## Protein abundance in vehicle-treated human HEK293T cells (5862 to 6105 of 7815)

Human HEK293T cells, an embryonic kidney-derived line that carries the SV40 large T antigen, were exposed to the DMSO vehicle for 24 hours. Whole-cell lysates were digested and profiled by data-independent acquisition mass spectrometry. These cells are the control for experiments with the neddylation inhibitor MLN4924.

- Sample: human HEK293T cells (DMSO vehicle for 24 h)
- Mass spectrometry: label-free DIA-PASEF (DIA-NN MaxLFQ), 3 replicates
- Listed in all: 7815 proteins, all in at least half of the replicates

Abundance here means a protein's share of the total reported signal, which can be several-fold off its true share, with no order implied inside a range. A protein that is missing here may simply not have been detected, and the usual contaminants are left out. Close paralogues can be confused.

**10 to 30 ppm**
ABLIM1 (Actin-binding LIM protein 1) [O14639]; ADAM15 (Disintegrin and metalloproteinase domain-containing protein 15) [Q13444]; ADGRL3 (Adhesion G protein-coupled receptor L3) [Q9HAR2]; ADIPOR1 (Adiponectin receptor protein 1) [Q96A54]; ADO (2-aminoethanethiol dioxygenase) [Q96SZ5]; AGAP1 (Arf-GAP with GTPase, ANK repeat and PH domain-containing protein 1) [Q9UPQ3]; ALS2 (Alsin) [Q96Q42]; ANKRD27 (Ankyrin repeat domain-containing protein 27) [Q96NW4]; ANKS6 (Ankyrin repeat and SAM domain-containing protein 6) [Q68DC2]; AP4M1 (AP-4 complex subunit mu-1) [O00189]; AP5Z1 (AP-5 complex subunit zeta-1) [O43299]; APOBEC3B (DNA dC->dU-editing enzyme APOBEC-3B) [Q9UH17]; ARB2A (Cotranscriptional regulator ARB2A) [Q8WUF8]; ARHGAP19 (Rho GTPase-activating protein 19) [Q14CB8]; ARHGAP29 (Rho GTPase-activating protein 29) [Q52LW3]; ARHGEF11 (Rho guanine nucleotide exchange factor 11) [O15085].
ARID4A (AT-rich interactive domain-containing protein 4A) [P29374]; ARMCX5 (Armadillo repeat-containing X-linked protein 5) [Q6P1M9]; ATG4A (Cysteine protease ATG4A) [Q8WYN0]; BAG1 (BAG family molecular chaperone regulator 1) [Q99933]; BBS1 (BBSome complex member BBS1) [Q8NFJ9]; BBS9 (Protein PTHB1) [Q3SYG4]; BECN1 (Beclin-1) [Q14457]; BTBD9 (BTB/POZ domain-containing protein 9) [Q96Q07]; BUB1 (Mitotic checkpoint serine/threonine-protein kinase BUB1) [O43683]; C1GALT1C1 (C1GALT1-specific chaperone 1) [Q96EU7]; C1orf198 (Uncharacterized protein C1orf198) [Q9H425]; C2orf76 (UPF0538 protein C2orf76) [Q3KRA6]; CADPS2 (Calcium-dependent secretion activator 2) [Q86UW7]; CCHCR1 (Coiled-coil alpha-helical rod protein 1) [Q8TD31]; CCNB2 (G2/mitotic-specific cyclin-B2) [O95067]; CCNT2 (Cyclin-T2) [O60583].
CELSR1 (Cadherin EGF LAG seven-pass G-type receptor 1) [Q9NYQ6]; CES3 (Carboxylesterase 3) [Q6UWW8]; CHMP2B (Charged multivesicular body protein 2b) [Q9UQN3]; CIC (Protein capicua homolog) [Q96RK0]; CLDND1 (Claudin domain-containing protein 1) [Q9NY35]; CLMN (Calmin) [Q96JQ2]; CNTNAP1 (Contactin-associated protein 1) [P78357]; COMMD1 (COMM domain-containing protein 1) [Q8N668]; CPTP (Ceramide-1-phosphate transfer protein) [Q5TA50]; CUSTOS (Protein CUSTOS) [Q96C57]; DAPK1 (Death-associated protein kinase 1) [P53355]; DCAF4 (DDB1- and CUL4-associated factor 4) [Q8WV16]; DDHD1 (Phospholipase DDHD1) [Q8NEL9]; DENND5A (DENN domain-containing protein 5A) [Q6IQ26]; DGLUCY (D-glutamate cyclase, mitochondrial) [Q7Z3D6]; DGUOK (Deoxyguanosine kinase, mitochondrial) [Q16854].
DHRS3 (Short-chain dehydrogenase/reductase 3) [O75911]; DNA2 (DNA replication ATP-dependent helicase/nuclease DNA2) [P51530]; DNAAF2 (Protein kintoun) [Q9NVR5]; DNAJB14 (DnaJ homolog subfamily B member 14) [Q8TBM8]; DNAJC6 (Auxilin) [O75061]; DSTYK (Dual serine/threonine and tyrosine protein kinase) [Q6XUX3]; DVL1 (Segment polarity protein dishevelled homolog DVL-1) [O14640]; E2F3 (Transcription factor E2F3) [O00716]; ELAC1 (Zinc phosphodiesterase ELAC protein 1) [Q9H777]; ERCC1 (DNA excision repair protein ERCC-1) [P07992]; ERCC6 (DNA excision repair protein ERCC-6) [Q03468]; ERN1 (Serine/threonine-protein kinase/endoribonuclease IRE1) [O75460]; EVI5 (Ecotropic viral integration site 5 protein homolog) [O60447]; FAM171A1 (Protein FAM171A1) [Q5VUB5]; FBN2 (Fibrillin-2) [P35556]; FBRSL1 (Fibrosin-1-like protein) [Q9HCM7].
FBXL8 (F-box/LRR-repeat protein 8) [Q96CD0]; FBXO21 (F-box only protein 21) [O94952]; FBXW2 (F-box/WD repeat-containing protein 2) [Q9UKT8]; FBXW8 (F-box/WD repeat-containing protein 8) [Q8N3Y1]; FDX2 (Ferredoxin-2, mitochondrial) [Q6P4F2]; FKBPL (FK506-binding protein-like) [Q9UIM3]; FNDC3B (Fibronectin type III domain-containing protein 3B) [Q53EP0]; FTH1 (Ferritin heavy chain) [P02794]; FUT8 (Alpha-(1,6)-fucosyltransferase) [Q9BYC5]; GAB1 (GRB2-associated-binding protein 1) [Q13480]; GFOD1 (Glucose-fructose oxidoreductase domain-containing protein 1) [Q9NXC2]; GIGYF1 (GRB10-interacting GYF protein 1) [O75420]; GLI3 (Transcriptional activator GLI3) [P10071]; GLTP (Glycolipid transfer protein) [Q9NZD2]; GM2A (Ganglioside GM2 activator) [P17900]; GNPDA2 (Glucosamine-6-phosphate deaminase 2) [Q8TDQ7].
GPALPP1 (GPALPP motifs-containing protein 1) [Q8IXQ4]; GPRIN1 (G protein-regulated inducer of neurite outgrowth 1) [Q7Z2K8]; HIF1AN (Hypoxia-inducible factor 1-alpha inhibitor) [Q9NWT6]; HMGXB4 (HMG domain-containing protein 4) [Q9UGU5]; HOXB9 (Homeobox protein Hox-B9) [P17482]; HPS5 (BLOC-2 complex member HPS5) [Q9UPZ3]; IFT22 (Intraflagellar transport protein 22 homolog) [Q9H7X7]; ITPRIPL1 (Inositol 1,4,5-trisphosphate receptor-interacting protein-like 1) [Q6GPH6]; JAM3 (Junctional adhesion molecule C) [Q9BX67]; JUN (Transcription factor Jun) [P05412]; KANK1 (KN motif and ankyrin repeat domain-containing protein 1) [Q14678]; KANSL2 (KAT8 regulatory NSL complex subunit 2) [Q9H9L4]; KAT6B (Histone acetyltransferase KAT6B) [Q8WYB5]; KBTBD7 (Kelch repeat and BTB domain-containing protein 7) [Q8WVZ9]; KDM4B (Lysine-specific demethylase 4B) [O94953]; KHDC4 (KH homology domain-containing protein 4) [Q7Z7F0].
KHNYN (Protein KHNYN) [O15037]; KIAA1586 (E3 SUMO-protein ligase KIAA1586) [Q9HCI6]; KIFAP3 (Kinesin-associated protein 3) [Q92845]; KLHDC3 (Kelch domain-containing protein 3) [Q9BQ90]; KLHL41 (Kelch-like protein 41) [O60662]; KLHL8 (Kelch-like protein 8) [Q9P2G9]; KPNA5 (Importin subunit alpha-6) [O15131]; LLGL2 (LLGL scribble cell polarity complex component 2) [Q6P1M3]; LMF1 (Lipase maturation factor 1) [Q96S06]; LMTK2 (Serine/threonine-protein kinase LMTK2) [Q8IWU2]; LRP2 (Low-density lipoprotein receptor-related protein 2) [P98164]; LTO1 (Protein LTO1 homolog) [Q8WV07]; MAGED4 (Melanoma-associated antigen D4) [Q96JG8]; MAN2C1 (Alpha-mannosidase 2C1) [Q9NTJ4]; MAOA (Amine oxidase [flavin-containing] A) [P21397]; MAP7D2 (MAP7 domain-containing protein 2) [Q96T17].
MAPKAP1 (Target of rapamycin complex 2 subunit MAPKAP1) [Q9BPZ7]; MBD1 (Methyl-CpG-binding domain protein 1) [Q9UIS9]; MCL1 (Induced myeloid leukemia cell differentiation protein Mcl-1) [Q07820]; MCM10 (Protein MCM10 homolog) [Q7L590]; MED13 (Mediator of RNA polymerase II transcription subunit 13) [Q9UHV7]; MED30 (Mediator of RNA polymerase II transcription subunit 30) [Q96HR3]; MED6 (Mediator of RNA polymerase II transcription subunit 6) [O75586]; MEF2A (Myocyte-specific enhancer factor 2A) [Q02078]; MET (Hepatocyte growth factor receptor) [P08581]; MINK1 (Misshapen-like kinase 1) [Q8N4C8]; MNAT1 (CDK-activating kinase assembly factor MAT1) [P51948]; MON1A (Vacuolar fusion protein MON1 homolog A) [Q86VX9]; MTG2 (Mitochondrial ribosome-associated GTPase 2) [Q9H4K7]; MTM1 (Myotubularin) [Q13496]; MUL1 (Mitochondrial ubiquitin ligase activator of NFKB 1) [Q969V5]; MYLK (Myosin light chain kinase, smooth muscle) [Q15746].
NAGA (Alpha-N-acetylgalactosaminidase) [P17050]; NCOA7 (Nuclear receptor coactivator 7) [Q8NI08]; NDUFB9 (NADH dehydrogenase [ubiquinone] 1 beta subcomplex subunit 9) [Q9Y6M9]; NEDD4 (E3 ubiquitin-protein ligase NEDD4) [P46934]; NEIL2 (Endonuclease 8-like 2) [Q969S2]; NEK4 (Serine/threonine-protein kinase Nek4) [P51957]; NET1 (Neuroepithelial cell-transforming gene 1 protein) [Q7Z628]; NFIX (Nuclear factor 1 X-type) [Q14938]; NFKB2 (Nuclear factor NF-kappa-B p100 subunit) [Q00653]; NPRL2 (GATOR1 complex protein NPRL2) [Q8WTW4]; NSMCE3 (Non-structural maintenance of chromosomes element 3 homolog) [Q96MG7]; NUCB1 (Nucleobindin-1) [Q02818]; NUDT14 (Uridine diphosphate glucose pyrophosphatase NUDT14) [O95848]; NUDT4 (Diphosphoinositol polyphosphate phosphohydrolase 2) [Q9NZJ9]; NUFIP1 (FMR1-interacting protein NUFIP1) [Q9UHK0]; OGG1 (N-glycosylase/DNA lyase) [O15527].
OS9 (Protein OS-9) [Q13438]; OSCP1 (Protein OSCP1) [Q8WVF1]; PACS2 (Phosphofurin acidic cluster sorting protein 2) [Q86VP3]; PAFAH2 (Platelet-activating factor acetylhydrolase 2, cytoplasmic) [Q99487]; PBLD (Phenazine biosynthesis-like domain-containing protein) [P30039]; PDE7A (High affinity 3',5'-cyclic-AMP phosphodiesterase 7A) [Q13946]; PEAK1 (Inactive tyrosine-protein kinase PEAK1) [Q9H792]; PELI2 (E3 ubiquitin-protein ligase pellino homolog 2) [Q9HAT8]; PEX10 (Peroxisome biogenesis factor 10) [O60683]; PEX7 (Peroxisomal targeting signal 2 receptor) [O00628]; PHC3 (Polyhomeotic-like protein 3) [Q8NDX5]; PHF20L1 (PHD finger protein 20-like protein 1) [A8MW92]; PHLDB1 (Pleckstrin homology-like domain family B member 1) [Q86UU1]; PHLDB3 (Pleckstrin homology-like domain family B member 3) [Q6NSJ2]; PHYHD1 (Phytanoyl-CoA dioxygenase domain-containing protein 1) [Q5SRE7]; PITPNC1 (Cytoplasmic phosphatidylinositol transfer protein 1) [Q9UKF7].
PLD6 (Mitochondrial cardiolipin hydrolase) [Q8N2A8]; PLEKHA7 (Pleckstrin homology domain-containing family A member 7) [Q6IQ23]; PLEKHG4 (Puratrophin-1) [Q58EX7]; PLXNA2 (Plexin-A2) [O75051]; POC5 (Centrosomal protein POC5) [Q8NA72]; POLR2J/POLR2J3 (DNA-directed RNA polymerase II subunit RPB11-a) [P52435]; POU3F3/POU3F2/POU3F1 (POU domain, class 3, transcription factor 3) [P20264]; PRKG1 (cGMP-dependent protein kinase 1) [Q13976]; PTPN12 (Tyrosine-protein phosphatase non-receptor type 12) [Q05209]; PTRH1 (Peptidyl-tRNA hydrolase) [Q86Y79]; RAB11FIP5 (Rab11 family-interacting protein 5) [Q9BXF6]; RASSF8 (Ras association domain-containing protein 8) [Q8NHQ8]; RETREG3 (Reticulophagy regulator 3) [Q86VR2]; RFWD3 (E3 ubiquitin-protein ligase RFWD3) [Q6PCD5]; RFX7 (DNA-binding protein RFX7) [Q2KHR2]; RNF169 (E3 ubiquitin-protein ligase RNF169) [Q8NCN4].
RP9 (Retinitis pigmentosa 9 protein) [Q8TA86]; RPS6KC1 (Ribosomal protein S6 kinase delta-1) [Q96S38]; RSPRY1 (RING finger and SPRY domain-containing protein 1) [Q96DX4]; SAPCD2 (Suppressor APC domain-containing protein 2) [Q86UD0]; SASS6 (Spindle assembly abnormal protein 6 homolog) [Q6UVJ0]; SCLT1 (Sodium channel and clathrin linker 1) [Q96NL6]; SECISBP2 (Selenocysteine insertion sequence-binding protein 2) [Q96T21]; SENP6 (Sentrin-specific protease 6) [Q9GZR1]; SETX (Probable helicase senataxin) [Q7Z333]; SFMBT2 (Scm-like with four MBT domains protein 2) [Q5VUG0]; SGO2 (Shugoshin 2) [Q562F6]; SH3GL3 (Endophilin-A3) [Q99963]; SIDT2 (SID1 transmembrane family member 2) [Q8NBJ9]; SIK2 (Serine/threonine-protein kinase SIK2) [Q9H0K1]; SIMC1 (SUMO-interacting motif-containing protein 1) [Q8NDZ2]; SIN3B (Paired amphipathic helix protein Sin3b) [O75182].
SKI (Ski oncogene) [P12755]; SLC15A4 (Solute carrier family 15 member 4) [Q8N697]; SLC30A5 (Proton-coupled zinc antiporter SLC30A5) [Q8TAD4]; SLC41A3 (Solute carrier family 41 member 3) [Q96GZ6]; SNRNP35 (U11/U12 small nuclear ribonucleoprotein 35 kDa protein) [Q16560]; SNTB1 (Beta-1-syntrophin) [Q13884]; SNX13 (Sorting nexin-13) [Q9Y5W8]; SORBS3 (Vinexin) [O60504]; SPG11 (Spatacsin) [Q96JI7]; STARD10 (START domain-containing protein 10) [Q9Y365]; STRIP2 (Striatin-interacting protein 2) [Q9ULQ0]; STX2 (Syntaxin-2) [P32856]; TAB2 (TGF-beta-activated kinase 1 and MAP3K7-binding protein 2) [Q9NYJ8]; TATDN2 (3'-5' RNA nuclease TATDN2) [Q93075]; TBC1D20 (TBC1 domain family member 20) [Q96BZ9]; TIFA (TRAF-interacting protein with FHA domain-containing protein A) [Q96CG3].
TLCD4 (TLC domain-containing protein 4) [Q96MV1]; TMEM135 (Transmembrane protein 135) [Q86UB9]; TMEM161B (Transmembrane protein 161B) [Q8NDZ6]; TMOD1 (Tropomodulin-1) [P28289]; TNKS (Poly [ADP-ribose] polymerase tankyrase-1) [O95271]; TPBG (Trophoblast glycoprotein) [Q13641]; TRAPPC9 (Trafficking protein particle complex subunit 9) [Q96Q05]; TRDMT1 (tRNA (cytosine(38)-C(5))-methyltransferase) [O14717]; TRIM13 (E3 ubiquitin-protein ligase TRIM13) [O60858]; TRIOBP (TRIO and F-actin-binding protein) [Q9H2D6]; TSC22D2 (TSC22 domain family protein 2) [O75157]; TSPAN3 (Tetraspanin-3) [O60637]; TTPAL (Alpha-tocopherol transfer protein-like) [Q9BTX7]; TXNRD3 (Thioredoxin reductase 3) [Q86VQ6]; UBE2J2 (Ubiquitin-conjugating enzyme E2 J2) [Q8N2K1]; USP3 (Ubiquitin carboxyl-terminal hydrolase 3) [Q9Y6I4].
VANGL2 (Vang-like protein 2) [Q9ULK5]; WAC (WW domain-containing adapter protein with coiled-coil) [Q9BTA9]; WDR62 (WD repeat-containing protein 62) [O43379]; WWOX (WW domain-containing oxidoreductase) [Q9NZC7]; WWP1 (NEDD4-like E3 ubiquitin-protein ligase WWP1) [Q9H0M0]; WWP2 (NEDD4-like E3 ubiquitin-protein ligase WWP2) [O00308]; YJU2B (Probable splicing factor YJU2B) [P13994]; ZBTB21 (Zinc finger and BTB domain-containing protein 21) [Q9ULJ3]; ZDHHC21 (Palmitoyltransferase ZDHHC21) [Q8IVQ6]; ZDHHC5 (Palmitoyltransferase ZDHHC5) [Q9C0B5]; ZKSCAN4 (Zinc finger protein with KRAB and SCAN domains 4) [Q969J2]; ZNF143 (Zinc finger protein 143) [P52747]; ZNF195 (Zinc finger protein 195) [O14628]; ZNF317 (Zinc finger protein 317) [Q96PQ6]; ZNF346 (Zinc finger protein 346) [Q9UL40]; ZNF397 (Zinc finger protein 397) [Q8NF99].
ZNF462 (Zinc finger protein 462) [Q96JM2]; ZNF574 (Zinc finger protein 574) [Q6ZN55]; ZNF589 (Zinc finger protein 589) [Q86UQ0]; ZNF609 (Zinc finger protein 609) [O15014].